Mus musculus Chloride channel protein 2 (Clcn2)

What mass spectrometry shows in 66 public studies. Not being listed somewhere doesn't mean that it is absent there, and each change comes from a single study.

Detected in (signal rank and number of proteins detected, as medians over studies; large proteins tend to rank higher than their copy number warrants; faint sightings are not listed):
* colon epithelium (Mus musculus with Citrobacter rodentium) — no. 870 of 6300 (1 study)
* intestinal epithelial cells — no. 1300 of 7300 (1 study)
* colon epithelial cells — no. 1400 of 5800 (4 studies, 980 to 1600)
* astrocytes — no. 1800 of 6200 (1 study)
* large intestine — no. 2300 of 7300 (1 study)
* distal colon — no. 2400 of 6000 (1 study)
* sciatic nerve — no. 2600 of 6700 (4 studies, 2300 to 3400)
* testis — no. 3400 of 8900 (2 studies, 2800 to 4000)
* dorsal root ganglion — no. 3300 of 7900 (3 studies, 2200 to 5500)
* proximal colon — no. 2900 of 5900 (1 study)
* intestinal crypts — no. 2500 of 4100 (1 study)
* colon — no. 3400 of 7500 (5 studies, 2400 to 4200)
* circle of Willis — no. 2700 of 4000 (1 study)
* small intestine epithelium — no. 3000 of 4900 (1 study)
* cerebellum — no. 3500 of 6700 (4 studies, 2900 to 4000)
* hippocampus — no. 4100 of 6800 (6 studies, 2300 to 4600)
* ileum — no. 3900 of 6100 (1 study)
* MIN6 cells — no. 4500 of 8300 (1 study)
* liver — no. 4300 of 7300 (10 studies, middle half 3800 to 4900)
* hepatocytes — no. 4500 of 7700 (2 studies, 4500 to 4600)
* intestine — no. 4800 of 8000 (1 study)
* brain — no. 4800 of 8000 (6 studies, 4000 to 6000)
* cortex — no. 4400 of 6700 (1 study)
* thalamus — no. 5100 of 8800 (1 study)
* small intestine — no. 4500 of 6900 (1 study)
* kidney — no. 5600 of 11000 (1 study)
* cerebral cortex — no. 5000 of 7500 (2 studies, 4400 to 5700)
* pancreas — no. 5500 of 7900 (1 study)
* striatum — no. 5900 of 8800 (1 study)
* primary neurons — no. 6300 of 9200 (1 study)

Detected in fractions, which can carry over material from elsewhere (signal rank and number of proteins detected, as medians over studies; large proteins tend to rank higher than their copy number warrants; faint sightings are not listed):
* brain, extracellular vesicles — no. 430 of 3700 (1 study)

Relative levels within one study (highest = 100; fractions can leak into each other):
* brain 100, liver 72, kidney 48
* large intestine 100, liver 58, brain 48, stomach 26
* sciatic nerve 100, dorsal spinal cord 66, dorsal root ganglion 59
* cerebellum 100, tectum 54, septum 52, olfactory bulb 47, down to frontal cortex 42

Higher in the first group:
* brain of C57BL/6J mice; 4 weeks vs 1 week of age: 2.3× (n=9)
* EpCAM+ colonic epithelial cells sorted from distal colon of C57BL/6 mice; C. rodentium-attached vs non-attached cells, wild-type infection at 6 dpi: 1.4× (n=3)
* mouse Hepa1-6 hepatoma cells; 6-AN/Cys@ZIF-8 (24 h) vs untreated: quantified only in 6-AN/Cys@ZIF-8 (n=4)
* liver of male C57BL/6 mice; NPLC0393 vs no NPLC0393, both with CCl4: 1.3× (n=3)
* cytoplasmic fraction of livers from 3-month-old C57BL/6 mice; p62 T352A knock-in vs p62 wild type, both with hepatocyte Atg7 knockout: 3.2×
* sciatic nerve of C57BL/6J mice; 14-week-old vs 4-week-old females: 1.7× (n=3)

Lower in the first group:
* mouse embryonic stem cells (E14TG2a) differentiated towards epiblast-like cells; 72 h of epiblast-like cell induction vs untreated: 2.4× (n=4)
* intestinal epithelial cells isolated from the colon of mice; wild-type Citrobacter rodentium infection vs uninfected: 1.3× (n=2)
* liver of mice; CDAHFD vs regular chow: 2× (n=6)
* liver of male C57BL/6 mice; CCl4 vs olive oil control: 1.4× (n=3)
* livers of adult female mice after 24 h fasting; hepatocyte Tsc1 knockout vs wild type: 1.4× (n=4)
* livers of adult female mice after 24 h fasting; hepatocyte Tsc1 knockout with RagA GTP vs wild type: 1.3× (n=4)
* liver of mice; liver-specific Lonp1 knockout vs wild type: 5× (n=3)
* cytoplasmic fraction of livers from 3-month-old C57BL/6 mice; hepatocyte-specific Atg7 knockout vs control: 2.4×

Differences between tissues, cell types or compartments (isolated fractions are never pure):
* Mus musculus; cerebellum vs frontal cortex: 2× higher (n=8)
* Mus musculus; villi vs crypts, both pair-fed: 4.1× higher (n=7)
* Mus musculus; kidney vs brain: 2.1× lower (n=2)
* Mus musculus; liver vs brain: 1.4× lower (n=2)

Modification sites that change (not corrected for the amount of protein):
* S901 phosphorylation (Q9R0A1): hippocampus of adult male C57BL/6N mice; pilocarpine-induced status epilepticus vs mock treatment, both 24 h after, diazepam given to both: 1.4× higher (n=4)